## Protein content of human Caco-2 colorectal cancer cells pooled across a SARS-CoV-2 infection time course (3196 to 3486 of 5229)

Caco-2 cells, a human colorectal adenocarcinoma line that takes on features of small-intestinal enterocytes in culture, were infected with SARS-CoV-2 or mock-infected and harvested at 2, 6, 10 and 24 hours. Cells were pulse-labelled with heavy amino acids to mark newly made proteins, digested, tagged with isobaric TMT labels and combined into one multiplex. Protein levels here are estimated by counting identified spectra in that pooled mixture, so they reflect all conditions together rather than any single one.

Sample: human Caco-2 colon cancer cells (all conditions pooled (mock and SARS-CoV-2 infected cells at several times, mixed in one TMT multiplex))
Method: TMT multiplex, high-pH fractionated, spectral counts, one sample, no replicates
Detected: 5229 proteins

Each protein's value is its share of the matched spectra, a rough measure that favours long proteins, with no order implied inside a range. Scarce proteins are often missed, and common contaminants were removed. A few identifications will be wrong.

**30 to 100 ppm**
Peroxisomal acyl-coenzyme A oxidase 3 (ACOX3) [O15254]; Acetyl-coenzyme A synthetase 2-like, mitochondrial (ACSS1) [Q9NUB1]; ATPase family gene 2 protein homolog B (AFG2B) [Q9BVQ7]; Protein argonaute-2 (AGO2) [Q9UKV8]; Ferroptosis suppressor protein 1 (AIFM2) [Q9BRQ8]; A-kinase anchor protein 10, mitochondrial (AKAP10) [O43572]; Chitobiosyldiphosphodolichol beta-mannosyltransferase (ALG1) [Q9BT22]; Ankyrin repeat domain-containing protein 17 (ANKRD17) [O75179]; AP-1 complex subunit gamma-like 2 (AP1G2) [O75843]; AP-2 complex subunit sigma (AP2S1) [P53680]; Apoptotic protease-activating factor 1 (APAF1) [O14727]; Apolipoprotein L2 (APOL2) [Q9BQE5]; Rho GTPase-activating protein 10 (ARHGAP10) [A1A4S6]; Rho GTPase-activating protein 27 (ARHGAP27) [Q6ZUM4]; Arpin (ARPIN) [Q7Z6K5].
Histone chaperone ASF1A (ASF1A) [Q9Y294]; Autophagy-related protein 16-1 (ATG16L1) [Q676U5]; Ubiquitin-like-conjugating enzyme ATG3 (ATG3) [Q9NT62]; ATP synthase F(1) complex subunit epsilon, mitochondrial (ATP5F1E) [P56381]; ATP synthase F(0) complex subunit f, mitochondrial (ATP5MF) [P56134]; ATP synthase mitochondrial F1 complex assembly factor 2 (ATPAF2) [Q8N5M1]; D-beta-hydroxybutyrate dehydrogenase, mitochondrial (BDH1) [Q02338]; Protein bicaudal C homolog 1 (BICC1) [Q9H694]; Bromodomain-containing protein 2 (BRD2) [P25440]; Transcription factor BTF3 homolog 4 (BTF3L4) [Q96K17]; Uncharacterized protein C11orf98 (C11orf98) [E9PRG8]; Uncharacterized protein C2orf72 (C2orf72) [A6NCS6]; Uncharacterized protein C6orf132 (C6orf132) [Q5T0Z8]; UPF0488 protein C8orf33 (C8orf33) [Q9H7E9]; Splicing factor C9orf78 (C9orf78) [Q9NZ63].
Calcium/calmodulin-dependent protein kinase type II subunit gamma (CAMK2G) [Q13555]; Calpain-7 (CAPN7) [Q9Y6W3]; Chromobox protein homolog 8 (CBX8) [Q9HC52]; Coiled-coil domain-containing protein 134 (CCDC134) [Q9H6E4]; Cell division cycle protein 16 homolog (CDC16) [Q13042]; Cyclin-dependent kinase 2 (CDK2) [P24941]; Homeobox protein CDX-2 (CDX2) [Q99626]; Centromere protein F (CENPF) [P49454]; Centrosomal protein of 131 kDa (CEP131) [Q9UPN4]; Centrosomal protein 43 (CEP43) [O95684]; Centrin-2 (CETN2) [P41208]; Craniofacial development protein 1 (CFDP1) [Q9UEE9]; Protein cholesin (CHLSN) [Q9BRJ6]; Inhibitor of nuclear factor kappa-B kinase subunit alpha (CHUK) [O15111]; H(+)/Cl(-) exchange transporter 7 (CLCN7) [P51798].
CCHC-type zinc finger nucleic acid binding protein (CNBP) [P62633]; CCR4-NOT transcription complex subunit 9 (CNOT9) [Q92600]; Protein canopy homolog 3 (CNPY3) [Q9BT09]; COP9 signalosome complex subunit 8 (COPS8) [Q99627]; Cytochrome c oxidase assembly protein COX20, mitochondrial (COX20) [Q5RI15]; Cytochrome c oxidase subunit 6C (COX6C) [P09669]; Cystatin-C (CST3) [P01034]; Cytochrome b5 (CYB5A) [P00167]; DDRGK domain-containing protein 1 (DDRGK1) [Q96HY6]; Probable ATP-dependent RNA helicase DDX20 (DDX20) [Q9UHI6]; DENN domain-containing protein 1A (DENND1A) [Q8TEH3]; DENN domain-containing protein 5B (DENND5B) [Q6ZUT9]; Dehydrogenase/reductase SDR family member 4 (DHRS4) [Q9BTZ2]; Dehydrogenase/reductase SDR family member 7 (DHRS7) [Q9Y394]; Dehydrogenase/reductase SDR family member 7B (DHRS7B) [Q6IAN0].
Polyprenol dehydrogenase (DHRSX) [Q8N5I4]; 2-oxoadipate dehydrogenase complex component E1 (DHTKD1) [Q96HY7]; DnaJ homolog subfamily B member 2 (DNAJB2) [P25686]; Mitochondrial import inner membrane translocase subunit TIM14 (DNAJC19) [Q96DA6]; DnaJ homolog subfamily C member 5 (DNAJC5) [Q9H3Z4]; Diphthine--ammonia ligase (DPH6) [Q7L8W6]; Dynein light chain Tctex-type 1 (DYNLT1) [P63172]; Nondiscriminating glutamyl-tRNA synthetase EARS2, mitochondrial (EARS2) [Q5JPH6]; Eukaryotic elongation factor 2 kinase (EEF2K) [O00418]; Histone-lysine N-methyltransferase EHMT2 (EHMT2) [Q96KQ7]; ETS-related transcription factor Elf-1 (ELF1) [P32519]; ELMO domain-containing protein 2 (ELMOD2) [Q8IZ81]; Endoplasmic reticulum membrane protein complex subunit 7 (EMC7) [Q9NPA0]; Histone acetyltransferase p300 (EP300) [Q09472]; ERI1 exoribonuclease 3 (ERI3) [O43414].
Epithelial splicing regulatory protein 1 (ESRP1) [Q6NXG1]; Protein FAM210A (FAM210A) [Q96ND0]; Protein FAM98A (FAM98A) [Q8NCA5]; FAST kinase domain-containing protein 5, mitochondrial (FASTKD5) [Q7L8L6]; Protocadherin Fat 1 (FAT1) [Q14517]; Fibulin-1 (FBLN1) [P23142]; IgG receptor FcRn large subunit p51 (FCGRT) [P55899]; Adrenodoxin, mitochondrial (FDX1) [P10109]; FH1/FH2 domain-containing protein 1 (FHOD1) [Q9Y613]; Acidic fibroblast growth factor intracellular-binding protein (FIBP) [O43427]; Pre-mRNA 3'-end-processing factor FIP1 (FIP1L1) [Q6UN15]; Peptidyl-prolyl cis-trans isomerase FKBP11 (FKBP11) [Q9NYL4]; Formin-binding protein 4 (FNBP4) [Q8N3X1]; Protein FRG1 (FRG1) [Q14331]; GA-binding protein alpha chain (GABPA) [Q06546].
H/ACA ribonucleoprotein complex subunit 1 (GAR1) [Q9NY12]; Glycine cleavage system H protein, mitochondrial (GCSH) [P23434]; ADP-ribosylation factor-binding protein GGA1 (GGA1) [Q9UJY5]; Vitamin K-dependent gamma-carboxylase (GGCX) [P38435]; GH3 domain-containing protein (GHDC) [Q8N2G8]; Glutaredoxin-related protein 5, mitochondrial (GLRX5) [Q86SX6]; Bifunctional UDP-N-acetylglucosamine 2-epimerase/N-acetylmannosamine kinase (GNE) [Q9Y223]; Guanine nucleotide-binding protein-like 3-like protein (GNL3L) [Q9NVN8]; Glutathione S-transferase A2 (GSTA2) [P09210]; Maleylacetoacetate isomerase (GSTZ1) [O43708]; General transcription factor 3C polypeptide 3 (GTF3C3) [Q9Y5Q9]; 3-hydroxyanthranilate 3,4-dioxygenase (HAAO) [P46952]; Histidine--tRNA ligase, mitochondrial (HARS2) [P49590]; HEAT repeat-containing protein 3 (HEATR3) [Q7Z4Q2]; E3 ubiquitin-protein ligase HECTD1 (HECTD1) [Q9ULT8].
Protein HEXIM1 (HEXIM1) [O94992]; Homogentisate 1,2-dioxygenase (HGD) [Q93099]; HIG1 domain family member 1A, mitochondrial (HIGD1A) [Q9Y241]; Adenosine 5'-monophosphoramidase HINT2 (HINT2) [Q9BX68]; 3-keto-steroid reductase/17-beta-hydroxysteroid dehydrogenase 7 (HSD17B7) [P56937]; Huntingtin-interacting protein K (HYPK) [Q9NX55]; Intraflagellar transport protein 25 homolog (IFT25) [Q9Y547]; U3 small nucleolar ribonucleoprotein protein IMP4 (IMP4) [Q96G21]; Inositol monophosphatase 2 (IMPA2) [O14732]; Phosphatidylinositide phosphatase SAC2 (INPP5F) [Q9Y2H2]; Integrator complex subunit 3 (INTS3) [Q68E01]; Iron-sulfur cluster assembly enzyme ISCU (ISCU) [Q9H1K1]; Integrin alpha-11 (ITGA11) [Q9UKX5]; Katanin p60 ATPase-containing subunit A1 (KATNA1) [O75449]; Alpha-ketoglutarate dehydrogenase component 4 (KGD4) [P82909].
Kinesin-like protein KIF20A (KIF20A) [O95235]; Kinesin-like protein KIF2C (KIF2C) [Q99661]; Kinesin-like protein KIFC1 (KIFC1) [Q9BW19]; Lysine-rich nucleolar protein 1 (KNOP1) [Q1ED39]; Small kinetochore-associated protein (KNSTRN) [Q9Y448]; Protein KRI1 homolog (KRI1) [Q8N9T8]; Kynurenine--oxoglutarate transaminase 1 (KYAT1) [Q16773]; Laminin subunit alpha-3 (LAMA3) [Q16787]; Ragulator complex protein LAMTOR5 (LAMTOR5) [O43504]; Lipid droplet-associated hydrolase (LDAH) [Q9H6V9]; Leukocyte receptor cluster member 8 (LENG8) [Q96PV6]; RNA polymerase-associated protein LEO1 (LEO1) [Q8WVC0]; Protein LSM12 (LSM12) [Q3MHD2]; U6 snRNA-associated Sm-like protein LSm6 (LSM6) [P62312]; Protein LTV1 homolog (LTV1) [Q96GA3].
Tyrosine-protein kinase Lyn (LYN) [P07948]; Lysophospholipase-like protein 1 (LYPLAL1) [Q5VWZ2]; Mitogen-activated protein kinase kinase kinase 20 (MAP3K20) [Q9NYL2]; MAP7 domain-containing protein 1 (MAP7D1) [Q3KQU3]; Mitogen-activated protein kinase 13 (MAPK13) [O15264]; Mitogen-activated protein kinase 9 (MAPK9) [P45984]; Microtubule-associated protein RP/EB family member 3 (MAPRE3) [Q9UPY8]; MARCKS-related protein (MARCKSL1) [P49006]; Methyl-CpG-binding domain protein 2 (MBD2) [Q9UBB5]; Germinal-center associated nuclear protein (MCM3AP) [O60318]; MTOR-associated protein MEAK7 (MEAK7) [Q6P9B6]; eEF1A lysine and N-terminal methyltransferase (METTL13) [Q8N6R0]; MICAL-like protein 1 (MICALL1) [Q8N3F8]; Migration and invasion enhancer 1 (MIEN1) [Q9BRT3]; DNA mismatch repair protein Mlh1 (MLH1) [P40692].
Mortality factor 4-like protein 2 (MORF4L2) [Q15014]; Large ribosomal subunit protein uL24m (MRPL24) [Q96A35]; Large ribosomal subunit protein mL41 (MRPL41) [Q8IXM3]; Large ribosomal subunit protein mL50 (MRPL50) [Q8N5N7]; Large ribosomal subunit protein mL53 (MRPL53) [Q96EL3]; Large ribosomal subunit protein mL62 (MRPL58) [Q14197]; Small ribosomal subunit protein uS10m (MRPS10) [P82664]; Large ribosomal subunit protein mL66 (MRPS18A) [Q9NVS2]; Small ribosomal subunit protein mS23 (MRPS23) [Q9Y3D9]; Small ribosomal subunit protein bS1m (MRPS28) [Q9Y2Q9]; Protein misato homolog 1 (MSTO1) [Q9BUK6]; 5-formyltetrahydrofolate cyclo-ligase (MTHFS) [P49914]; Myelin expression factor 2 (MYEF2) [Q9P2K5]; Myosin regulatory light polypeptide 9 (MYL9) [P24844]; Neurobeachin-like protein 1 (NBEAL1) [Q6ZS30].
Nibrin (NBN) [O60934]; SH2/SH3 adapter protein NCK1 (NCK1) [P16333]; NADH dehydrogenase [ubiquinone] 1 alpha subcomplex subunit 7 (NDUFA7) [O95182]; Acyl carrier protein, mitochondrial (NDUFAB1) [O14561]; NADH dehydrogenase [ubiquinone] 1 beta subcomplex subunit 6 (NDUFB6) [O95139]; NADH dehydrogenase [ubiquinone] iron-sulfur protein 7, mitochondrial (NDUFS7) [O75251]; Serine/threonine-protein kinase Nek7 (NEK7) [Q8TDX7]; NF-kappa-B-activating protein (NKAP) [Q8N5F7]; Nucleolar protein 3 (NOL3) [O60936]; U3 small nucleolar RNA-associated protein NOL7 (NOL7) [Q9UMY1]; Ribosome biogenesis protein NOP53 (NOP53) [Q9NZM5]; Nitric oxide synthase-interacting protein (NOSIP) [Q9Y314]; Neuroplastin (NPTN) [Q9Y639]; Nuclear receptor-binding factor 2 (NRBF2) [Q96F24]; Cytosolic Fe-S cluster assembly factor NUBP2 (NUBP2) [Q9Y5Y2].
Nuclear ubiquitous casein and cyclin-dependent kinase substrate 1 (NUCKS1) [Q9H1E3]; Acyl-coenzyme A diphosphatase NUDT19 (NUDT19) [A8MXV4]; Origin recognition complex subunit 4 (ORC4) [O43929]; Oxysterol-binding protein-related protein 10 (OSBPL10) [Q9BXB5]; Inactive ubiquitin thioesterase OTULINL (OTULINL) [Q9NUU6]; P2X purinoceptor 4 (P2RX4) [Q99571]; Platelet-activating factor acetylhydrolase 2, cytoplasmic (PAFAH2) [Q99487]; PAX3- and PAX7-binding protein 1 (PAXBP1) [Q9Y5B6]; Astrocytic phosphoprotein PEA-15 (PEA15) [Q15121]; Phosphorylated adapter RNA export protein (PHAX) [Q9H814]; PHD finger protein 6 (PHF6) [Q8IWS0]; PH-interacting protein (PHIP) [Q8WWQ0]; PITH domain-containing protein 1 (PITHD1) [Q9GZP4]; Putative phospholipase B-like 2 (PLBD2) [Q8NHP8]; Pleckstrin homology domain-containing family A member 1 (PLEKHA1) [Q9HB21].
Pleckstrin homology domain-containing family G member 3 (PLEKHG3) [A1L390]; Plasmolipin (PLLP) [Q9Y342]; Probable thioesterase PNKD (PNKD) [Q8N490]; RNA-binding protein PNO1 (PNO1) [Q9NRX1]; DNA-directed RNA polymerases I and III subunit RPAC1 (POLR1C) [O15160]; DNA-directed RNA polymerase I subunit RPA34 (POLR1G) [O15446]; DNA-directed RNA polymerase II subunit RPB7 (POLR2G) [P62487]; Peptidyl-prolyl cis-trans isomerase-like 3 (PPIL3) [Q9H2H8]; RelA-associated inhibitor (PPP1R13L) [Q8WUF5]; Neurabin-1 (PPP1R9A) [Q9ULJ8]; Guanine nucleotide-exchange factor SEC12 (PREB) [Q9HCU5]; Protein arginine N-methyltransferase 3 (PRMT3) [O60678]; Proline dehydrogenase 1, mitochondrial (PRODH) [O43272]; Proteasome inhibitor PI31 subunit (PSMF1) [Q92530]; Pentatricopeptide repeat-containing protein 1, mitochondrial (PTCD1) [O75127].
Transcriptional activator protein Pur-alpha (PURA) [Q00577]; Pseudouridylate synthase PUS7L (PUS7L) [Q9H0K6]; Periodic tryptophan protein 1 homolog (PWP1) [Q13610]; Peroxisomal membrane protein 4 (PXMP4) [Q9Y6I8]; Pyrroline-5-carboxylate reductase 3 (PYCR3) [Q53H96]; Ras-related protein Rab-13 (RAB13) [P51153]; Rab GTPase-activating protein 1-like (RABGAP1L) [Q5R372]; Geranylgeranyl transferase type-2 subunit beta (RABGGTB) [P53611]; RNA guanine-N7 methyltransferase activating subunit (RAMAC) [Q9BTL3]; Ras GTPase-activating protein nGAP (RASAL2) [Q9UJF2]; RNA-binding protein 6 (RBM6) [P78332]; Retinol-binding protein 2 (RBP2) [P50120]; RNA 3'-terminal phosphate cyclase-like protein (RCL1) [Q9Y2P8]; REST corepressor 1 (RCOR1) [Q9UKL0]; Oligoribonuclease, mitochondrial (REXO2) [Q9Y3B8].
Rho-related GTP-binding protein RhoC (RHOC) [P08134]; Rho-related GTP-binding protein RhoF (RHOF) [Q9HBH0]; RAB7A-interacting MON1-CCZ1 complex subunit 1 (RIMOC1) [A6NDU8]; Ribose-5-phosphate isomerase (RPIA) [P49247]; Lysine-specific demethylase RSBN1L (RSBN1L) [Q6PCB5]; SR-related and CTD-associated factor 8 (SCAF8) [Q9UPN6]; Stearoyl-CoA desaturase (SCD) [O00767]; Selenocysteine lyase (SCLY) [Q96I15]; Protein SCO2 homolog, mitochondrial (SCO2) [O43819]; Retinoid-inducible serine carboxypeptidase (SCPEP1) [Q9HB40]; Syntenin-1 (SDCBP) [O00560]; Stromal cell-derived factor 2 (SDF2) [Q99470]; Stromal cell-derived factor 2-like protein 1 (SDF2L1) [Q9HCN8]; Septin-8 (SEPTIN8) [Q92599]; SH3 domain-binding protein 4 (SH3BP4) [Q9P0V3].
Endophilin-B2 (SH3GLB2) [Q9NR46]; Sigma non-opioid intracellular receptor 1 (SIGMAR1) [Q99720]; Proton-coupled zinc antiporter SLC30A9, mitochondrial (SLC30A9) [Q6PML9]; Zinc transporter SLC39A7 (SLC39A7) [Q92504]; SWI/SNF-related matrix-associated actin-dependent regulator of chromatin subfamily D member 1 (SMARCD1) [Q96GM5]; Survival of motor neuron-related-splicing factor 30 (SMNDC1) [O75940]; Alpha-synuclein (SNCA) [P37840]; Sorting nexin-13 (SNX13) [Q9Y5W8]; Serine palmitoyltransferase 2 (SPTLC2) [O15270]; Protein SPT2 homolog (SPTY2D1) [Q68D10]; Serum response factor-binding protein 1 (SRFBP1) [Q8NEF9]; Serine/arginine-rich splicing factor 4 (SRSF4) [Q08170]; Signal transducer and activator of transcription 2 (STAT2) [P52630]; Double-stranded RNA-binding protein Staufen homolog 2 (STAU2) [Q9NUL3]; Serine/threonine-protein kinase 38 (STK38) [Q15208].
Syntaxin-5 (STX5) [Q13190]; Sulfotransferase 1A1 (SULT1A1) [P50225]; Small ubiquitin-related modifier 1 (SUMO1) [P63165]; Translational activator of cytochrome c oxidase 1 (TACO1) [Q9BSH4]; Protein TANC1 (TANC1) [Q9C0D5]; Antigen peptide transporter 1 (TAP1) [Q03518]; TBC1 domain family member 5 (TBC1D5) [Q92609]; Transcription factor 20 (TCF20) [Q9UGU0]; Testis-expressed protein 264 (TEX264) [Q9Y6I9]; Thrombospondin-1 (THBS1) [P07996]; Transducin-like enhancer protein 3 (TLE3) [Q04726]; Serine/threonine-protein kinase tousled-like 1 (TLK1) [Q9UKI8]; Calcium load-activated calcium channel (TMCO1) [Q9UM00]; Cell cycle control protein 50A (TMEM30A) [Q9NV96]; Mitochondrial import receptor subunit TOM6 homolog (TOMM6) [Q96B49].
TOX high mobility group box family member 4 (TOX4) [O94842]; Trafficking protein particle complex subunit 3 (TRAPPC3) [O43617]; Transcription intermediary factor 1-alpha (TRIM24) [O15164]; TSC22 domain family protein 2 (TSC22D2) [O75157]; Thioredoxin reductase 2, mitochondrial (TXNRD2) [Q9NNW7]; UDP-N-acetylhexosamine pyrophosphorylase-like protein 1 (UAP1L1) [Q3KQV9]; E3 ubiquitin-protein ligase UBR2 (UBR2) [Q8IWV8]; E3 ubiquitin-protein ligase UHRF1 (UHRF1) [Q96T88]; Cytochrome b-c1 complex subunit 9 (UQCR10) [Q9UDW1]; Nucleolar pre-ribosomal-associated protein 1 (URB1) [O60287]; Probable U3 small nucleolar RNA-associated protein 11 (UTP11) [Q9Y3A2]; Vesicle-associated membrane protein 7 (VAMP7) [P51809]; Spermatogenesis-defective protein 39 homolog (VIPAS39) [Q9H9C1]; Vacuolar protein sorting-associated protein 45 (VPS45) [Q9NRW7]; Visinin-like protein 1 (VSNL1) [P62760].
Vesicle transport through interaction with t-SNAREs homolog 1B (VTI1B) [Q9UEU0]; WD repeat-containing protein 18 (WDR18) [Q9BV38]; E3 ubiquitin-protein ligase XIAP (XIAP) [P98170]; 5'-3' exoribonuclease 1 (XRN1) [Q8IZH2]; Protein YIF1A (YIF1A) [O95070]; YTH domain-containing family protein 1 (YTHDF1) [Q9BYJ9].